Enterococcus faecalis Protein translocase subunit SecA (secA)

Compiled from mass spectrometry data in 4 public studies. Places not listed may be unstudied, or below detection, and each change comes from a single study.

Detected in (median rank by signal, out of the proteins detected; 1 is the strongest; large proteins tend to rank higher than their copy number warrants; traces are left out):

- cultured cells | #130 of 1700 (3 studies, 24 to 520)

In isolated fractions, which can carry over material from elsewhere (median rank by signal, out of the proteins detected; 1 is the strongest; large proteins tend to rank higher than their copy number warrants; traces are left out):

- cultured cells, soluble fraction | #300 of 1500 (1 study)

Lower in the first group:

- 6 h vs 1 h after dilution into fresh BHI — Enterococcus faecalis OG1RF cultures in BHI broth — 1.4x (n=3)